## Homo sapiens MYADM – Myeloid-associated differentiation marker (entries 1 to 257 of 772)

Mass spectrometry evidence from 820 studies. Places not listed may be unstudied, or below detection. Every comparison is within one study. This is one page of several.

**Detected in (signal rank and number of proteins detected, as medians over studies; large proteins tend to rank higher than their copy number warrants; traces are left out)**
• NIH:OVCAR-3 cells | rank 160 of 4900 (1 study)
• RCC4 cells | rank 190 of 6300 (1 study)
• JHOC-5 cells | rank 230 of 6900 (2 studies, 210 to 260)
• temporal artery | rank 190 of 4200 (1 study)
• occipital artery | rank 200 of 4200 (1 study)
• iPSC-derived endothelial cells | rank 280 of 6700 (1 study)
• glioma stem cells | rank 290 of 7000 (1 study)
• articular chondrocytes | rank 370 of 7200 (1 study)
• MFM223 and MDA-MB-231 cells | rank 380 of 6900 (1 study)
• hepatic stellate cells | rank 380 of 6400 (1 study)
• thoracic aorta | rank 410 of 6800 (1 study)
• temporal cortex | rank 350 of 4800 (2 studies, 340 to 370)
• dermal fibroblasts | rank 400 of 5700 (7 studies, 100 to 3300)
• appendix | rank 250 of 2000 (1 study)
• femoral artery | rank 360 of 3600 (1 study)
• blood neutrophils | rank 380 of 3900 (8 studies, middle half 250 to 490)
• OVCAR-3 cells | rank 590 of 7300 (3 studies, 540 to 810)
• substantia nigra | rank 480 of 4800 (3 studies, 130 to 1200)
• PSN1 cells | rank 680 of 8900 (1 study)
• urinary bladder | rank 500 of 4600 (1 study)
• gastric tumor stroma | rank 300 of 1500 (1 study)
• dermis | rank 390 of 2500 (2 studies, 240 to 540)
• mesenchymal stem cells | rank 430 of 3000 (2 studies, 120 to 740)
• KURAMOCHI cells | rank 560 of 5100 (1 study)
• myotubes | rank 490 of 3700 (2 studies, 190 to 790)
• liver sinusoidal endothelial cells | rank 690 of 6800 (1 study)
• trophectoderm-like cells | rank 790 of 8600 (1 study)
• esophagus | rank 670 of 5800 (3 studies, 410 to 3800)
• OE33 cells | rank 660 of 5500 (1 study)
• fibroblastic foci | rank 400 of 2000 (2 studies, 280 to 510)
• entorhinal cortex | rank 640 of 4800 (1 study)
• neutrophils | rank 540 of 3200 (3 studies, 530 to 600)
• kidney organoids | rank 630 of 4200 (1 study)
• iPSC-derived astrocytes | rank 800 of 6900 (3 studies, 370 to 2400)
• perirhinal cortex | rank 700 of 4900 (1 study)
• trophectoderm stem cells | rank 550 of 3000 (1 study)
• cardiac fibroblasts | rank 570 of 3200 (2 studies, 420 to 710)
• cytotrophoblast progenitor cells | rank 550 of 2900 (1 study)
• duodenum | rank 350 of 1200 (1 study)
• cardiac endothelial cells | rank 940 of 8400 (1 study)
• meninges | rank 540 of 2800 (2 studies, 360 to 720)
• mature scar | rank 390 of 1400 (1 study)
• sperm | rank 670 of 4000 (7 studies, 200 to 1300)
• limbal epithelial stem cells | rank 670 of 4100 (1 study)
• amniotic fluid cells | rank 550 of 2700 (1 study)
• blood outgrowth endothelial cells | rank 970 of 8300 (1 study)
• olfactory mucosa | rank 620 of 3300 (1 study)
• exocrine pancreas | rank 880 of 6700 (1 study)
• DU145 cells | rank 860 of 6200 (2 studies, 700 to 1000)
• adrenal gland | rank 870 of 6300 (3 studies, 200 to 2100)
• pancreatic islets | rank 920 of 6900 (1 study)
• fibroblasts | rank 760 of 4700 (4 studies, 220 to 1400)
• amnion | rank 510 of 2100 (1 study)
• HFF-1 cells | rank 770 of 4700 (4 studies, 550 to 1400)
• carotid atherosclerotic plaque | rank 750 of 4400 (1 study)
• CA1 region of hippocampus | rank 820 of 5300 (1 study)
• H441 cells | rank 1000 of 7600 (3 studies, 350 to 1700)
• skeletal muscle myotubes | rank 690 of 3400 (2 studies, 320 to 1000)
• bile duct | rank 800 of 4600 (1 study)
• lung alveoli | rank 480 of 1700 (1 study)
• PEO1 cells | rank 940 of 6300 (1 study)
• CaOV3 cells | rank 840 of 5000 (1 study)
• bone marrow mesenchymal progenitor cells | rank 700 of 3500 (1 study)
• glomerulus | rank 620 of 2700 (2 studies, 460 to 790)
• 3D bone model | rank 700 of 3300 (1 study)
• blood platelets | rank 530 of 1900 (2 studies, 350 to 710)
• PC-3 and PC-3M cells | rank 620 of 2600 (1 study)
• IGROV1 cells | rank 880 of 5200 (1 study)
• cerebral cortex | rank 910 of 5500 (5 studies, 430 to 2300)
• adipose-derived stem cells | rank 690 of 3100 (1 study)
• alveoli | rank 460 of 1400 (1 study)
• liver endothelial cells | rank 1200 of 8400 (1 study)
• MEG-01 cells | rank 1100 of 7300 (2 studies, 650 to 1500)
• EGI-1 cells | rank 960 of 5800 (1 study)
• adipose tissue mast cells | rank 690 of 3000 (1 study)
• HCT-15 cells | rank 940 of 5400 (1 study)
• intestine | rank 650 of 2600 (1 study)
• bone marrow mesenchymal stromal cells | rank 900 of 4800 (2 studies, 74 to 1700)
• HT-29 cells | rank 1100 of 7500 (5 studies, 380 to 4600)
• glioblastoma cells | rank 910 of 4800 (4 studies, 700 to 1400)
• lung endothelial cells | rank 1200 of 8500 (1 study)
• placenta barrier model | rank 1100 of 7000 (1 study)
• bone marrow-derived mesenchymal stromal cells | rank 350 of 650 (1 study)
• leukocytes | rank 400 of 880 (1 study)
• aortic valve | rank 840 of 3800 (1 study)
• epithelium overlying fibroblastic foci | rank 680 of 2500 (1 study)
• liver metastasis | rank 1200 of 7000 (1 study)
• BE(2)-C cells | rank 1200 of 7400 (1 study)
• skin mast cells | rank 760 of 2900 (1 study)
• sonicate fluid | rank 740 of 2700 (1 study)
• kidney endothelial cells | rank 1300 of 8500 (1 study)
• bone marrow | rank 880 of 3800 (2 studies, 600 to 1200)
• Calu-3 cells | rank 1200 of 7400 (2 studies, 440 to 2000)
• HFF-1 cells (Homo sapiens with Human betaherpesvirus 5) | rank 1000 of 5100 (1 study)
• SK-OV-3 cells | rank 990 of 4900 (2 studies, 280 to 1700)
• CD8+ T cell clones | rank 770 of 2800 (1 study)
• HFE145 cells | rank 710 of 2400 (1 study)
• SU.86.86 cells | rank 1300 of 7900 (1 study)
• MV4-11 cells | rank 1100 of 5500 (4 studies, 540 to 1800)
• brain | rank 1000 of 4700 (5 studies, 8 to 1900)
• pancreatic tumor stroma | rank 650 of 1900 (1 study)
• vertebra bone marrow | rank 1100 of 5400 (1 study)
• Calu-3 cells (Homo sapiens with Severe acute respiratory syndrome coronavirus 2) | rank 1300 of 7400 (4 studies, 44 to 4900)
• skin fibroblasts | rank 1000 of 4400 (7 studies, 200 to 6100)
• CuFi-5 cells | rank 930 of 3700 (1 study)
• endothelial colony forming cells | rank 1400 of 8300 (1 study)
• pelvis | rank 1100 of 5400 (1 study)
• right atrial appendage | rank 970 of 3900 (1 study)
• astrocytes | rank 1100 of 4800 (2 studies, 770 to 1400)
• HUVEC | rank 1200 of 6300 (6 studies, 550 to 3000)
• IMR-90 cells | rank 1300 of 7500 (1 study)
• glomeruli | rank 1000 of 4000 (2 studies, 870 to 1100)
• monocytes (Homo sapiens with Zika virus) | rank 850 of 2800 (1 study)
• skin | rank 980 of 3700 (7 studies, 200 to 2100)
• white matter | rank 900 of 3100 (4 studies, 200 to 1300)
• HCCLM3 cells | rank 1200 of 5800 (1 study)
• MDA-MB-415 cells | rank 1000 of 4000 (1 study)
• surgical drain fluid | rank 680 of 1700 (1 study)
• peripheral blood leukemia cells | rank 1200 of 5600 (3 studies, 1200 to 1400)
• brain endothelial cells | rank 1500 of 8500 (1 study)
• brainstem | rank 1100 of 4000 (1 study)
• colon submucosa/wall | rank 920 of 3000 (1 study)
• patient-derived tumoroids | rank 1400 of 6600 (1 study)
• meibomian gland carcinoma cells | rank 1000 of 3800 (1 study)
• heart | rank 1100 of 4200 (3 studies, 600 to 1800)
• gastric tumor tissue immune cells | rank 690 of 1600 (1 study)
• OVSAHO cells | rank 1200 of 5000 (1 study)
• aortic endothelial cells | rank 1600 of 8600 (1 study)
• umbilical vein endothelial cells | rank 1300 of 5900 (3 studies, 1200 to 1800)
• hepatocyte-like cells | rank 1000 of 3300 (1 study)
• iPSC-derived microglia | rank 1300 of 5000 (2 studies, 1100 to 1400)
• motor cortex | rank 990 of 3000 (1 study)
• cultured adipocytes | rank 1400 of 6000 (1 study)
• B-ALL cells | rank 780 of 1800 (1 study)
• peripheral blood AML blasts | rank 1400 of 5500 (1 study)
• drain fluid | rank 710 of 1500 (1 study)
• bone marrow stromal stem cells | rank 1100 of 3700 (1 study)
• subcutaneous adipose tissue | rank 1200 of 3900 (3 studies, 1000 to 2100)
• PC-3 cells | rank 1300 of 4900 (6 studies, 350 to 2800)
• EA.hy926 cells | rank 1700 of 7900 (2 studies, 650 to 2600)
• choroid plexus organoids | rank 1500 of 6300 (1 study)
• blood | rank 1100 of 3400 (1 study)
• lung adenocarcinoma cells | rank 1600 of 7100 (2 studies, 670 to 2500)
• H460 cells | rank 1500 of 6500 (1 study)
• iPSC-derived skeletal muscle cells | rank 650 of 1200 (1 study)
• hippocampus | rank 1300 of 4700 (2 studies, 790 to 1800)
• AGS cells | rank 1400 of 5300 (3 studies, 860 to 2200)
• cholangiocytes | rank 1700 of 7500 (1 study)
• iPSC-derived cardiomyocytes | rank 1300 of 4600 (6 studies, 500 to 3500)
• premotor cortex | rank 1200 of 3700 (1 study)
• thrombus | rank 690 of 1200 (1 study)
• H226 cells | rank 1100 of 3100 (1 study)
• U-87 MG cells | rank 1700 of 7400 (3 studies, 1400 to 3900)
• lentoid bodies | rank 1900 of 8700 (1 study)
• mature monocyte-derived dendritic cells | rank 1200 of 3800 (1 study)
• visceral adipose tissue | rank 950 of 2300 (1 study)
• triple-negative breast cancer cells | rank 960 of 2300 (1 study)
• NCI-H838 cells | rank 1100 of 3100 (1 study)
• A375R cells | rank 1500 of 5600 (1 study)
• OV231 cells | rank 1700 of 7200 (1 study)
• glioblastoma stem cells | rank 1200 of 3400 (1 study)
• breast tumor | rank 1300 of 3900 (4 studies, 940 to 3000)
• prostate tumor orthograft (Homo sapiens with Mus musculus) | rank 1100 of 3000 (1 study)
• breast | rank 1600 of 5900 (3 studies, 1600 to 3400)
• OE19 cells | rank 1200 of 3200 (1 study)
• dentate gyrus | rank 1500 of 4900 (1 study)
• diffuse intrinsic pontine glioma cells | rank 1300 of 3800 (1 study)
• HFF-1 cells (Homo sapiens with Monkeypox virus) | rank 1200 of 3000 (1 study)
• MOLM-13 cells | rank 1700 of 6600 (2 studies, 840 to 2600)
• semen | rank 890 of 1800 (1 study)
• WI-38 cells | rank 1100 of 2500 (1 study)
• OCI-AML3 cells | rank 1300 of 4100 (1 study)
• monocyte-derived macrophages | rank 1500 of 5000 (6 studies, 500 to 2700)
• iPSC-derived macrophages | rank 1500 of 5300 (3 studies, 1200 to 2900)
• SK-HEP-1 cells | rank 1300 of 3600 (1 study)
• SNU-387 cells | rank 1700 of 6300 (2 studies, 1300 to 2100)
• bronchoalveolar lavage fluid | rank 1200 of 3200 (2 studies)
• AC16 cells | rank 1700 of 6500 (2 studies, 950 to 2500)
• proximal tubular epithelial cells | rank 1700 of 6400 (1 study)
• microglia | rank 1800 of 7200 (1 study)
• prostate cancer cells | rank 2000 of 8400 (2 studies, 1000 to 2900)
• hepatic progenitor cells | rank 1300 of 3400 (1 study)
• A549 cells (Homo sapiens with Influenza B virus) | rank 1600 of 5300 (1 study)
• monocyte-derived mature dendritic cells (Homo sapiens with Human alphaherpesvirus 2) | rank 1400 of 3900 (1 study)
• melanoma | rank 1900 of 7300 (3 studies, 970 to 4000)
• platelets | rank 1300 of 3500 (4 studies, 370 to 2000)
• MIA PaCa-2 cells | rank 1600 of 5200 (8 studies, middle half 970 to 2700)
• intracellular in epithelial cells (Pseudomonas aeruginosa with Homo sapiens) | rank 1500 of 4200 (1 study)
• monocyte-derived mature dendritic cells | rank 1400 of 3900 (1 study)
• paraganglioma | rank 1300 of 3500 (1 study)
• MDA-MB-231 cells | rank 1600 of 4900 (25 studies, middle half 1100 to 3200)
• DLD-1 cells | rank 1800 of 6800 (4 studies, 1600 to 5100)
• small airway | rank 1200 of 2600 (1 study)
• skull | rank 1500 of 4200 (2 studies, 580 to 2300)
• low-density neutrophils | rank 1300 of 3200 (1 study)
• monocytes | rank 1200 of 2900 (2 studies, 860 to 1600)
• KYSE-270 cells | rank 2100 of 8300 (1 study)
• macrophages | rank 1400 of 3600 (2 studies, 480 to 2300)
• intestinal organoid monolayers (Homo sapiens with microbial community) | rank 1800 of 6300 (1 study)
• myocardium | rank 1200 of 2800 (1 study)
• LNCaP cells | rank 1800 of 6100 (4 studies, 1300 to 2900)
• NCH82 cells | rank 1200 of 2600 (1 study)
• CD8+ CAR-T cells | rank 1900 of 6400 (1 study)
• tumor pericytes | rank 1800 of 5600 (1 study)
• myospheres | rank 1200 of 2500 (1 study)
• skeletal muscle | rank 1300 of 3100 (6 studies, 820 to 2000)
• T-REx-293 cells | rank 2200 of 8900 (1 study)
• colon mucosa | rank 1600 of 4600 (2 studies, 1400 to 1800)
• AML blasts | rank 1800 of 5800 (2 studies, 1500 to 2100)
• pluripotent stem cells | rank 1800 of 5600 (1 study)
• high-grade glioma | rank 1600 of 4600 (1 study)
• iPSC-derived dopaminergic neurons | rank 2300 of 8800 (1 study)
• differentiated neurons | rank 1400 of 3200 (1 study)
• pancreatic stroma | rank 1100 of 2000 (1 study)
• olfactory bulb | rank 1300 of 3000 (2 studies, 790 to 1900)
• lung | rank 1700 of 4700 (7 studies, 500 to 4600)
• mature monocyte-derived dendritic cells (Homo sapiens with human herpesvirus 2) | rank 1500 of 3800 (1 study)
• iPSC-derived neurons | rank 2000 of 6900 (5 studies, 700 to 3100)
• RD cells | rank 2200 of 7700 (2 studies, 1300 to 3000)
• olfactory neuroepithelial cells | rank 1300 of 2900 (1 study)
• KM12 cells | rank 2000 of 6700 (1 study)
• NCI-H1650 cells | rank 1500 of 3300 (1 study)
• infected red blood cells (Plasmodium falciparum with Homo sapiens) | rank 1100 of 1900 (1 study)
• brain microvascular endothelial cells | rank 1800 of 4900 (5 studies, 1400 to 2800)
• heart left ventricle | rank 1900 of 5500 (3 studies, 1500 to 3800)
• valve interstitial cells | rank 2200 of 7600 (1 study)
• T24 cells | rank 2300 of 7700 (2 studies, 1300 to 3200)
• VCaP cells | rank 2000 of 6300 (2 studies, 1400 to 2700)
• cultured cancer cells | rank 2400 of 8300 (1 study)
• mature monocyte-derived dendritic cells (Homo sapiens with human herpesvirus 1) | rank 1600 of 3800 (1 study)
• SH-SY5Y cells | rank 2300 of 7500 (7 studies, 1000 to 4800)
• honeycomb cyst airway | rank 1600 of 3500 (1 study)
• SCC-25 cells | rank 1500 of 3300 (1 study)
• frontal cortex | rank 1900 of 5100 (2 studies, 1800 to 2000)
• MUTZ-3 cells | rank 1700 of 4200 (1 study)
• organotypic epidermis | rank 2200 of 6700 (1 study)
• A549 cells | rank 2100 of 6400 (21 studies, middle half 1500 to 2900)
• MCF7 cells | rank 2100 of 6400 (9 studies, middle half 1400 to 3300)
• HFF cells infected with parasites (Toxoplasma gondii with Homo sapiens) | rank 1700 of 4000 (1 study)
• colorectal adenoma | rank 1900 of 5200 (2 studies, 1400 to 2400)
• colon | rank 1800 of 4400 (5 studies, 1200 to 2900)
• U2OS cells | rank 2200 of 6500 (6 studies, 1400 to 3200)
• colorectal tumor | rank 2100 of 6100 (3 studies, 1900 to 2500)
• outer annulus fibrosus | rank 1000 of 1500 (1 study)
• induced pluripotent stem cells | rank 2400 of 7800 (6 studies, 1400 to 3200)
• T cells | rank 1600 of 3500 (2 studies, 1100 to 2100)
• HepG2 cells | rank 2200 of 6400 (16 studies, middle half 1500 to 3200)
• pancreas | rank 2200 of 6300 (2 studies, 1300 to 3000)
• HPAC cells | rank 1300 of 2400 (1 study)
• cerebellum | rank 1600 of 3500 (4 studies, 1200 to 2100)
• Panc-1 cells | rank 2200 of 6200 (6 studies, 460 to 3200)
• iris | rank 1400 of 2800 (1 study)
• metastatic pancreatic ductal adenocarcinoma tumor | rank 2300 of 7000 (1 study)
• oral squamous cell carcinoma | rank 1900 of 4600 (1 study)
• gastric cancer cell lines | rank 2400 of 7500 (1 study)
• ovarian tumor | rank 2400 of 7300 (3 studies, 2200 to 2700)
• HCC1937 cells | rank 1800 of 4100 (1 study)